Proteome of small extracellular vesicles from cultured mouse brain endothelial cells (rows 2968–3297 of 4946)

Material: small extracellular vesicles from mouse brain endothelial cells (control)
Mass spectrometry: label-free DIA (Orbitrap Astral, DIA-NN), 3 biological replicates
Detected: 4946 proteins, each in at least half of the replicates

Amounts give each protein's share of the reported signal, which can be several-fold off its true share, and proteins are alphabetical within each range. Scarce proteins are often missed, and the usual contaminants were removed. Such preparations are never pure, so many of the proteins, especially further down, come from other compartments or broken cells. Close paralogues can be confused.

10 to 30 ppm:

| gene | name | known location |
| --- | --- | --- |
| Aamp | Angio-associated migratory protein |  |
| Abhd14b | Putative protein-lysine deacylase ABHD14B | cytoplasm and nucleus |
| Acot13 | Acyl-coenzyme A thioesterase 13 | cytoplasm and cytosol |
| Acy1 | Aminoacylase-1 | cytoplasm |
| Adar | Double-stranded RNA-specific adenosine deaminase | cytoplasm and nucleus |
| Aif1l | Allograft inflammatory factor 1-like | cytoplasm and cytoskeleton |
| Ak2 | Adenylate kinase 2, mitochondrial | mitochondrion |
| Anapc13 | Anaphase-promoting complex subunit 13 | nucleus |
| Anapc4 | Anaphase-promoting complex subunit 4 | nucleus |
| Ankmy2 | Ankyrin repeat and MYND domain-containing protein 2 | cell projection and cilium |
| Antxr1 | Anthrax toxin receptor 1 | cell membrane and cell projection |
| Apobec3 | DNA dC->dU-editing enzyme APOBEC-3 | cytoplasm |
| Arhgap10 | Rho GTPase-activating protein 10 | cytoplasm and perinuclear region |
| Arhgap5 | Rho GTPase-activating protein 5 | cytoplasm and cell membrane |
| Arl6 | ADP-ribosylation factor-like protein 6 | cell projection and cilium membrane |
| Armh3 | Armadillo-like helical domain-containing protein 3 | Golgi and cytoplasm |
| Armt1 | Damage-control phosphatase ARMT1 |  |
| Arrb2 | Beta-arrestin-2 | cytoplasm and nucleus |
| Asph | Aspartyl/asparaginyl beta-hydroxylase | endoplasmic reticulum and sarcoplasmic reticulum membrane |
| Atad1 | Outer mitochondrial transmembrane helix translocase | mitochondrion and peroxisome |
| Atg3 | Ubiquitin-like-conjugating enzyme ATG3 | cytoplasm |
| Atp5mk | ATP synthase F(0) complex subunit k, mitochondrial | mitochondrion |
| Atp8a1 | Phospholipid-transporting ATPase IA | cytoplasmic vesicle and secretory vesicle |
| Atrnl1 | Attractin-like protein 1 | cell membrane |
| Atxn2 | Ataxin-2 | cytoplasm |
| Bcas2 | Pre-mRNA-splicing factor SPF27 | nucleus and nucleolus |
| Bmp2k | BMP-2-inducible protein kinase | nucleus |
| Borcs7 | BLOC-1-related complex subunit 7 | lysosome |
| Cant1 | Soluble calcium-activated nucleotidase 1 | endoplasmic reticulum and Golgi |
| Casp7 | Caspase-7 | cytoplasm and cytosol |
| Cavin3 | Caveolae-associated protein 3 | cytoplasm and cytosol |
| Ccdc25 | Coiled-coil domain-containing protein 25 | cell membrane and endomembrane system |
| Cdc42ep1 | Cdc42 effector protein 1 | endomembrane system and cytoplasm |
| Cdipt | CDP-diacylglycerol--inositol 3-phosphatidyltransferase | endoplasmic reticulum and cell membrane |
| Cdk2 | Cyclin-dependent kinase 2 | cytoplasm and cytoskeleton |
| Cdk9 | Cyclin-dependent kinase 9 | nucleus and cytoplasm |
| Cdkn2c | Cyclin-dependent kinase 4 inhibitor C |  |
| Chaf1b | Chromatin assembly factor 1 subunit B | nucleus and cytoplasm |
| Chmp2b | Charged multivesicular body protein 2b | cytoplasm and cytosol |
| Clcn5 | H(+)/Cl(-) exchange transporter 5 | Golgi and endosome membrane |
| Clec1a | C-type lectin domain family 1 member A | membrane |
| Clpp | ATP-dependent Clp protease proteolytic subunit, mitochondrial | mitochondrion |
| Cmip | C-Maf-inducing protein | nucleus and cytoplasm |
| Cnot9 | CCR4-NOT transcription complex subunit 9 | nucleus and cytoplasm |
| Cog4 | Conserved oligomeric Golgi complex subunit 4 | cytoplasm and cytosol |
| Commd3 | COMM domain-containing protein 3 | cytoplasm and nucleus |
| Commd5 | COMM domain-containing protein 5 | nucleus and cytoplasm |
| Cox4i1 | Cytochrome c oxidase subunit 4 isoform 1, mitochondrial | mitochondrion |
| Cpox | Oxygen-dependent coproporphyrinogen-III oxidase, mitochondrial | mitochondrion |
| Cpq | Carboxypeptidase Q | endoplasmic reticulum and Golgi |
| Csde1 | Cold shock domain-containing protein E1 | cytoplasm and stress granule |
| Csnk1d | Casein kinase I isoform delta | cytoplasm and nucleus |
| Csnk1g2 | Casein kinase I isoform gamma-2 | cytoplasm and cell cortex |
| Csnk2a2 | Casein kinase II subunit alpha' | nucleus and cytoplasm |
| Ctdsp1 | Carboxy-terminal domain RNA polymerase II polypeptide A small phosphatase 1 | nucleus |
| Cthrc1 | Collagen triple helix repeat-containing protein 1 | secreted and extracellular space |
| Cuta | Protein CutA |  |
| Dbr1 | Lariat debranching enzyme | nucleus |
| Dctn6 | Dynactin subunit 6 | cytoplasm and cytoskeleton |
| Ddx46 | Probable ATP-dependent RNA helicase DDX46 | nucleus and cajal body |
| Dennd10 | DENN domain-containing protein 10 | late endosome |
| Dhh | Desert hedgehog protein | cell membrane and endoplasmic reticulum |
| Dhrs11 | Dehydrogenase/reductase SDR family member 11 | secreted |
| Dhx35 | RNA helicase |  |
| Dhx8 | ATP-dependent RNA helicase DHX8 | nucleus |
| Diaph1 | Protein diaphanous homolog 1 | cell membrane and cell projection |
| Dld | Dihydrolipoyl dehydrogenase, mitochondrial | mitochondrion and nucleus |
| Dnph1 | 5-hydroxymethyl-dUMP N-hydrolase | cytoplasm and nucleus |
| Dock8 | Dedicator of cytokinesis protein 8 | cytoplasm and cell membrane |
| Dpf2 | Zinc finger protein ubi-d4 | nucleus and cytoplasm |
| Dph6 | Diphthine--ammonia ligase |  |
| Dpm1 | Dolichol-phosphate mannosyltransferase subunit 1 | endoplasmic reticulum |
| Dpys | Dihydropyrimidinase |  |
| Dusp14 | Dual specificity protein phosphatase 14 |  |
| Dync1li2 | Cytoplasmic dynein 1 light intermediate chain 2 | cytoplasm and cytoskeleton |
| Dyrk1a | Dual specificity tyrosine-phosphorylation-regulated kinase 1A | nucleus |
| Eml3 | Echinoderm microtubule-associated protein-like 3 | cytoplasm and cytoskeleton |
| Enpp2 | Autotaxin | secreted |
| Epb41 | Protein 4.1 | nucleus and cytoplasm |
| Erg | Transcriptional regulator ERG | nucleus and cytoplasm |
| Ergic1 | Endoplasmic reticulum-Golgi intermediate compartment protein 1 | endoplasmic reticulum and Golgi |
| Erh | Enhancer of rudimentary homolog | nucleus |
| Ermp1 | Endoplasmic reticulum metallopeptidase 1 | endoplasmic reticulum |
| Esyt1 | Extended synaptotagmin-1 | endoplasmic reticulum and cell membrane |
| Exoc2 | Exocyst complex component 2 | midbody and midbody ring |
| Exosc10 | Exosome complex component 10 | cytoplasm and nucleus |
| Exosc4 | Exosome complex component RRP41 | cytoplasm and nucleus |
| Exosc8 | Exosome complex component RRP43 | cytoplasm and nucleus |
| Farp1 | FERM, ARHGEF and pleckstrin domain-containing protein 1 | cell membrane and synapse |
| Fcsk | L-fucose kinase |  |
| Fkbp11 | Peptidyl-prolyl cis-trans isomerase FKBP11 | membrane |
| Fkbp3 | Peptidyl-prolyl cis-trans isomerase FKBP3 | nucleus |
| Fkbp9 | Peptidyl-prolyl cis-trans isomerase FKBP9 | endoplasmic reticulum |
| Frmd6 | FERM domain-containing protein 6 | cytoplasm and cell membrane |
| Fuca1 | Tissue alpha-L-fucosidase | lysosome |
| Galnt7 | N-acetylgalactosaminyltransferase 7 | Golgi |
| Gbp5 | Guanylate-binding protein 5 | cytoplasmic vesicle membrane and Golgi |
| Gch1 | GTP cyclohydrolase 1 | cytoplasm and nucleus |
| Gimap5 | GTPase IMAP family member 5 | lysosome and endosome |
| Gmds | GDP-mannose 4,6 dehydratase |  |
| Gorasp2 | Golgi reassembly-stacking protein 2 | Golgi and endoplasmic reticulum |
| Gpc4 | Glypican-4 | cell membrane and secreted |
| Gstm5 | Glutathione S-transferase Mu 5 | cytoplasm |
| H6pd | GDH/6PGL endoplasmic bifunctional protein | endoplasmic reticulum |
| Haus2 | HAUS augmin-like complex subunit 2 | cytoplasm and cytoskeleton |
| Hebp1 | Heme-binding protein 1 | cytoplasm |
| Hk2 | Hexokinase-2 | mitochondrion and cytoplasm |
| Hm13 | Signal peptide peptidase | endoplasmic reticulum and membrane |
| Hmga2 | High mobility group protein HMGI-C | nucleus |
| Hnrnpdl | Heterogeneous nuclear ribonucleoprotein D-like | nucleus and cytoplasm |
| Hps6 | BLOC-2 complex member HPS6 | microsome membrane and cytoplasm |
| Hras | GTPase HRas | cell membrane and Golgi |
| Hs2st1 | Heparan sulfate 2-O-sulfotransferase 1 | Golgi |
| Hspbp1 | Hsp70-binding protein 1 |  |
| Htatip2 | Protein HTATIP2 | cytoplasm |
| Idua | Alpha-L-iduronidase | lysosome |
| Igbp1 | Immunoglobulin-binding protein 1 | cytoplasm |
| Ik | Protein Red | nucleus and nucleoplasm |
| Il1rap | Interleukin-1 receptor accessory protein | cell membrane and secreted |
| Impa1 | Inositol monophosphatase 1 | cytoplasm |
| Inpp5a | Inositol polyphosphate-5-phosphatase A | cell membrane and cell projection |
| Irf2bpl | Probable E3 ubiquitin-protein ligase IRF2BPL | nucleus |
| Itfg1 | T-cell immunomodulatory protein | secreted and membrane |
| Itm2b | Integral membrane protein 2B | Golgi and cell membrane |
| Itm2c | Integral membrane protein 2C | lysosome and cell membrane |
| Itpripl2 | Inositol 1,4,5-trisphosphate receptor-interacting protein-like 2 | membrane |
| Itsn1 | Intersectin-1 | endomembrane system and synapse |
| Jup | Junction plakoglobin | cell junction and adherens junction |
| Kank2 | KN motif and ankyrin repeat domain-containing protein 2 | cytoplasm and mitochondrion |
| Kank3 | KN motif and ankyrin repeat domain-containing protein 3 |  |
| Kctd12b | Potassium channel tetramerisation domain containing 12b |  |
| Kctd4 | BTB/POZ domain-containing protein KCTD4 |  |
| Kif14 | Kinesin-like protein KIF14 | nucleus and cytoplasm |
| Krit1 | Krev interaction trapped protein 1 | cytoplasm and cytoskeleton |
| Larp1 | La-related protein 1 | cytoplasm and cytoplasmic granule |
| Lars2 | Probable leucine--tRNA ligase, mitochondrial | mitochondrion |
| Lat2 | Linker for activation of T-cells family member 2 | cell membrane |
| Ldah | Lipid droplet-associated hydrolase | lipid droplet and endoplasmic reticulum |
| Lgalsl | Galectin-related protein |  |
| Lmnb1 | Lamin-B1 | nucleus |
| Loxl2 | Lysyl oxidase homolog 2 | secreted and extracellular space |
| Lrpap1 | Alpha-2-macroglobulin receptor-associated protein | rough endoplasmic reticulum lumen and endoplasmic reticulum |
| Lrpprc | Leucine-rich PPR motif-containing protein, mitochondrial | mitochondrion and nucleus |
| Lrrn1 | Leucine-rich repeat neuronal protein 1 | membrane |
| Lrsam1 | E3 ubiquitin-protein ligase LRSAM1 | cytoplasm |
| Lsm3 | U6 snRNA-associated Sm-like protein LSm3 | nucleus |
| Macroh2a1 | Core histone macro-H2A.1 | nucleus and chromosome |
| Man2c1 | Alpha-mannosidase 2C1 | cytoplasm |
| Map2k6 | Dual specificity mitogen-activated protein kinase kinase 6 | nucleus and cytoplasm |
| Mapkapk2 | MAP kinase-activated protein kinase 2 | cytoplasm and nucleus |
| Matr3 | Matrin-3 | nucleus |
| Mdc1 | Mediator of DNA damage checkpoint protein 1 | nucleus and chromosome |
| Med24 | Mediator of RNA polymerase II transcription subunit 24 | nucleus |
| Med28 | Mediator of RNA polymerase II transcription subunit 28 | nucleus and cytoplasm |
| Melk | Maternal embryonic leucine zipper kinase | cell membrane |
| Micall1 | MICAL-like protein 1 | recycling endosome membrane and late endosome membrane |
| Mlst8 | Target of rapamycin complex subunit LST8 | lysosome and cytoplasm |
| Mmp19 | Matrix metalloproteinase-19 | cell membrane and secreted |
| Mmut | Methylmalonyl-CoA mutase, mitochondrial | mitochondrion and cytoplasm |
| Mpp7 | MAGUK p55 subfamily member 7 | membrane and lateral cell membrane |
| Mprip | Myosin phosphatase Rho-interacting protein | cytoplasm and cytoskeleton |
| Mtdh | Protein LYRIC | endoplasmic reticulum and nucleus |
| Mxra7 | Matrix-remodeling-associated protein 7 | membrane |
| Mxra8 | Matrix remodeling-associated protein 8 | cell membrane and cell junction |
| Myo10 | Unconventional myosin-X | cytoplasm and cytosol |
| Naa30 | N-alpha-acetyltransferase 30 | cytoplasm and nucleus |
| Napg | Gamma-soluble NSF attachment protein | membrane and Golgi |
| Nat2 | Arylamine N-acetyltransferase 2 | cytoplasm |
| Ncam1 | Neural cell adhesion molecule 1 | cell membrane |
| Nelfb | Negative elongation factor B | nucleus |
| Nelfcd | Negative elongation factor D | nucleus |
| Nipsnap1 | Protein NipSnap homolog 1 | mitochondrion |
| Nmral1 | NmrA-like family domain-containing protein 1 | cytoplasm and perinuclear region |
| Nmt2 | Glycylpeptide N-tetradecanoyltransferase 2 | cytoplasm and membrane |
| Nod1 | Nucleotide-binding oligomerization domain-containing protein 1 | cell membrane and apical cell membrane |
| Nop14 | Nucleolar protein 14 | nucleus and nucleolus |
| Nup37 | Nucleoporin Nup37 | chromosome and centromere |
| Nup93 | Nuclear pore complex protein Nup93 | nucleus and nuclear pore complex |
| Nup98 | Nuclear pore complex protein Nup98-Nup96 | nucleus and nuclear pore complex |
| Oaf | Out at first protein homolog |  |
| Odr4 | Protein odr-4 homolog | membrane |
| Ogdh | 2-oxoglutarate dehydrogenase complex component E1 | mitochondrion and nucleus |
| Otulin | Ubiquitin thioesterase otulin | cytoplasm |
| P3h1 | Prolyl 3-hydroxylase 1 | endoplasmic reticulum and secreted |
| Pabpn1 | Polyadenylate-binding protein 2 | cytoplasm and nucleus |
| Pacc1 | Proton-activated chloride channel | cell membrane |
| Paip1 | Polyadenylate-binding protein-interacting protein 1 | cytoplasm |
| Pals1 | Protein PALS1 | Golgi and cell membrane |
| Papss1 | Bifunctional 3'-phosphoadenosine 5'-phosphosulfate synthase 1 |  |
| Parp12 | Protein mono-ADP-ribosyltransferase PARP12 | nucleus and Golgi |
| Pdcd10 | Programmed cell death protein 10 | cytoplasm and Golgi |
| Pfdn5 | Prefoldin subunit 5 | nucleus |
| Pgm2 | Phosphopentomutase | cytoplasm and cytosol |
| Pgp | Glycerol-3-phosphate phosphatase |  |
| Pip5k1c | Phosphatidylinositol 4-phosphate 5-kinase type-1 gamma | cell membrane and endomembrane system |
| Pkn1 | Serine/threonine-protein kinase N1 | cytoplasm and nucleus |
| Pkp4 | Plakophilin-4 | cell junction and desmosome |
| Plrg1 | Pleiotropic regulator 1 | nucleus |
| Pml | Protein PML | nucleus and nucleoplasm |
| Polr1e | DNA-directed RNA polymerase I subunit RPA49 | nucleus and nucleolus |
| Polr2e | DNA-directed RNA polymerases I, II, and III subunit RPABC1 | nucleus and nucleolus |
| Pon3 | Serum paraoxonase/lactonase 3 | secreted and extracellular space |
| Ppfia1 | Ppfia1 protein |  |
| Ppp1r18 | Phostensin | cytoplasm and cytoskeleton |
| Ppp2r5c | Serine/threonine-protein phosphatase 2A 56 kDa regulatory subunit gamma isoform | nucleus and chromosome |
| Ppp4r1 | Serine/threonine-protein phosphatase 4 regulatory subunit 1 |  |
| Ppp5c | Serine/threonine-protein phosphatase 5 | nucleus and cytoplasm |
| Ppt1 | Palmitoyl-protein thioesterase 1 | lysosome and secreted |
| Prkca | Protein kinase C alpha type | cytoplasm and cell membrane |
| Prkcsh | Glucosidase 2 subunit beta | endoplasmic reticulum |
| Prnd | Prion-like protein doppel | cell membrane |
| Prpf39 | Pre-mRNA-processing factor 39 | nucleus |
| Prpf40a | Pre-mRNA-processing factor 40 homolog A | nucleus |
| Prrc2c | Protein PRRC2C | cytoplasm and stress granule |
| Prss23 | Serine protease 23 | secreted |
| Psmd4 | 26S proteasome non-ATPase regulatory subunit 4 |  |
| Psmg2 | Proteasome assembly chaperone 2 | nucleus |
| Ptbp3 | Polypyrimidine tract-binding protein 3 |  |
| Ptgds | Prostaglandin-H2 D-isomerase | rough endoplasmic reticulum and nucleus |
| Ptgr2 | Prostaglandin reductase 2 | cytoplasm |
| Ptpre | Receptor-type tyrosine-protein phosphatase epsilon | cell membrane and cytoplasm |
| Rab13 | Ras-related protein Rab-13 | cell membrane and cytoplasmic vesicle membrane |
| Rab3d | Ras-related protein Rab-3D | cell membrane |
| Rabgap1 | Rab GTPase-activating protein 1 | cytoplasm and cytosol |
| Rae1 | mRNA export factor | cytoplasm and nucleus |
| Reln | Reelin | secreted and extracellular space |
| Rer1 | Protein RER1 | Golgi |
| Retreg2 | Reticulophagy regulator 2 | endoplasmic reticulum |
| Rex1bd | Required for excision 1-B domain-containing protein |  |
| Rfk | Riboflavin kinase | cytoplasm |
| Rhod | Rho-related GTP-binding protein RhoD | cell membrane and early endosome |
| Rnaset2a/Rnaset2b | Ribonuclease T2-A | secreted and lysosome |
| Rnf31 | E3 ubiquitin-protein ligase RNF31 | cytoplasm |
| Rnmt | mRNA cap guanine-N(7) methyltransferase | nucleus |
| Rpa2 | Replication protein A 32 kDa subunit | nucleus and pml body |
| Rpap1 | RNA polymerase II-associated protein 1 | nucleus |
| Rpl29 | Large ribosomal subunit protein eL29 | cytoplasm |
| Rpn2 | Dolichyl-diphosphooligosaccharide--protein glycosyltransferase subunit 2 | endoplasmic reticulum |
| Rpp30 | Ribonuclease P protein subunit p30 | nucleus and nucleolus |
| Rrbp1 | Ribosome-binding protein 1 | endoplasmic reticulum |
| Rsl1d1 | Ribosomal L1 domain-containing protein 1 | nucleus and nucleolus |
| RtcA | RNA 3'-terminal phosphate cyclase | nucleus and nucleoplasm |
| Samm50 | Sorting and assembly machinery component 50 homolog | mitochondrion and cytoplasm |
| Scamp1 | Secretory carrier-associated membrane protein 1 | Golgi and recycling endosome membrane |
| Scfd2 | Sec1 family domain-containing protein 2 |  |
| Scly | Selenocysteine lyase | cytoplasm and cytosol |
| Scyl1 | N-terminal kinase-like protein | cytoplasm and cytoskeleton |
| Sdc2 | Syndecan-2 | membrane |
| Sec16a | Protein transport protein Sec16A | endoplasmic reticulum and Golgi |
| Serinc1 | Serine incorporator 1 | endoplasmic reticulum |
| Serinc3 | Serine incorporator 3 | cell membrane and Golgi |
| Serpina11 | Serpin A11 | secreted |
| Serpinb9 | Leukocyte elastase inhibitor |  |
| Sf3a1 | Splicing factor 3A subunit 1 | nucleus |
| Sfxn3 | Sideroflexin-3 | mitochondrion |
| Sgpl1 | Sphingosine-1-phosphate lyase 1 | endoplasmic reticulum |
| Sh3bp2 | SH3 domain-binding protein 2 |  |
| Shoc2 | Leucine-rich repeat protein SHOC-2 | cytoplasm and nucleus |
| Skic8 | Superkiller complex protein 8 | nucleus and cytoplasm |
| Slc29a1 | Equilibrative nucleoside transporter 1 | basolateral cell membrane and apical cell membrane |
| Slc35f6 | Solute carrier family 35 member F6 | mitochondrion and lysosome |
| Slc4a2 | Anion exchange protein 2 | apical cell membrane and basolateral cell membrane |
| Slc4a7 | Sodium bicarbonate cotransporter 3 | basolateral cell membrane and apical cell membrane |
| Slc6a6 | Sodium- and chloride-dependent taurine transporter | cell membrane |
| Slco3a1 | Solute carrier organic anion transporter family member 3A1 | basolateral cell membrane and apical cell membrane |
| Smad2 | Mothers against decapentaplegic homolog 2 | cytoplasm and nucleus |
| Smarca2 | SWI/SNF-related matrix-associated actin-dependent regulator of chromatin subfamily A member 2 | nucleus |
| Smarcc1 | SWI/SNF complex subunit SMARCC1 | nucleus and cytoplasm |
| Smyd5 | Protein-lysine N-trimethyltransferase SMYD5 | cytoplasm |
| Snap29 | Synaptosomal-associated protein 29 | cytoplasm and Golgi |
| Snrnp70 | U1 small nuclear ribonucleoprotein 70 kDa | nucleus and nucleoplasm |
| Spc24 | Kinetochore protein Spc24 | nucleus and chromosome |
| Specc1 | Cytospin-B | nucleus and membrane |
| Spg21 | Maspardin | cytoplasm |
| Spns1 | Protein spinster homolog 1 | lysosome |
| Srprb | Signal recognition particle receptor subunit beta | endoplasmic reticulum |
| Srsf9 | Serine/arginine-rich splicing factor 9 | nucleus |
| Ssc5d | Soluble scavenger receptor cysteine-rich domain-containing protein SSC5D | secreted and cytoplasm |
| Stx2 | Syntaxin-2 | membrane |
| Stx5 | Syntaxin-5 | endoplasmic reticulum and Golgi |
| Surf4 | Surfeit locus protein 4 | endoplasmic reticulum and Golgi |
| Tagln | Transgelin | cytoplasm |
| Tasor | Protein TASOR | nucleus and chromosome |
| Tbc1d1 | TBC1 domain family member 1 | nucleus |
| Tbc1d5 | TBC1 domain family member 5 | endosome membrane and cytoplasmic vesicle |
| Tbca | Tubulin-specific chaperone A | cytoplasm and cytoskeleton |
| Tcaf2 | TRPM8 channel-associated factor 2 | cell membrane |
| Tecr | Very-long-chain enoyl-CoA reductase | endoplasmic reticulum |
| Telo2 | Telomere length regulation protein TEL2 homolog | cytoplasm and membrane |
| Thsd1 | Thrombospondin type-1 domain-containing protein 1 | endosome membrane and cell junction |
| Timm8a1 | Mitochondrial import inner membrane translocase subunit Tim8 A | mitochondrion |
| Timp2 | Metalloproteinase inhibitor 2 | secreted |
| Timp3 | Metalloproteinase inhibitor 3 | secreted and extracellular space |
| Tiprl | TIP41-like protein | cytoplasm |
| Tlr2 | Toll-like receptor 2 | cell membrane and cytoplasmic vesicle |
| Tm9sf4 | Transmembrane 9 superfamily member 4 | membrane and Golgi |
| Tmem214 | Transmembrane protein 214 | endoplasmic reticulum |
| Tmem263 | Transmembrane protein 263 | membrane |
| Tmx1 | Thioredoxin-related transmembrane protein 1 | endoplasmic reticulum and mitochondrion |
| Tomm40 | Mitochondrial import receptor subunit TOM40 homolog | mitochondrion |
| Tor1aip1 | Torsin-1A-interacting protein 1 | nucleus |
| Tor3a | Torsin-3A | cytoplasm and endoplasmic reticulum |
| Tp53rkb | EKC/KEOPS complex subunit Tp53rkb | nucleus |
| Tpbg | Trophoblast glycoprotein | cell membrane |
| Trappc12 | Trafficking protein particle complex subunit 12 | endoplasmic reticulum and nucleus |
| Trappc2l | Trafficking protein particle complex subunit 2-like protein | cytoplasm and perinuclear region |
| Tsr1 | Pre-rRNA-processing protein TSR1 homolog | nucleus and nucleolus |
| Ttc5 | Tetratricopeptide repeat protein 5 | nucleus and cytoplasm |
| Ttc9 | Tetratricopeptide repeat protein 9A |  |
| Ubr1 | E3 ubiquitin-protein ligase UBR1 | cytoplasm and cytosol |
| Ubtd2 | Ubiquitin domain-containing protein 2 | cytoplasm |
| Ufd1 | Ubiquitin recognition factor in ER-associated degradation protein 1 | nucleus and cytoplasm |
| Ufl1 | E3 UFM1-protein ligase 1 | endoplasmic reticulum and cytoplasm |
| Usp12 | Ubiquitin carboxyl-terminal hydrolase 12 | nucleus and cytoplasm |
| Usp39 | Ubiquitin carboxyl-terminal hydrolase 39 | nucleus |
| Utp25 | U3 small nucleolar RNA-associated protein 25 homolog | nucleus and nucleolus |
| Vcpip1 | Deubiquitinating protein VCPIP1 | nucleus and cytoplasm |
| Vwa8 | von Willebrand factor A domain-containing protein 8 | mitochondrion |
| Wasl | Actin nucleation-promoting factor WASL | cytoplasm and cytoskeleton |
| Wdr37 | WD repeat-containing protein 37 | cytoplasm and nucleus |
| Wdr44 | WD repeat-containing protein 44 | cytoplasm and cytosol |
| Wdr74 | WD repeat-containing protein 74 | nucleus and nucleolus |
| Wipf1 | WAS/WASL-interacting protein family member 1 | cytoplasmic vesicle and cytoplasm |
| Xaf1 | XIAP-associated factor 1 | cytoplasm and nucleus |
| Zcchc8 | Zinc finger CCHC domain-containing protein 8 | nucleus and nucleoplasm |
| Zdhhc20 | Palmitoyltransferase ZDHHC20 | Golgi and cell membrane |
| Zdhhc9 | Palmitoyltransferase ZDHHC9 | endoplasmic reticulum and Golgi |
| Zfyve1 | Zinc finger FYVE domain-containing protein 1 | Golgi and endoplasmic reticulum |
| Znrd2 | Protein ZNRD2 | cytoplasm |
| Zranb2 | Zinc finger Ran-binding domain-containing protein 2 | nucleus |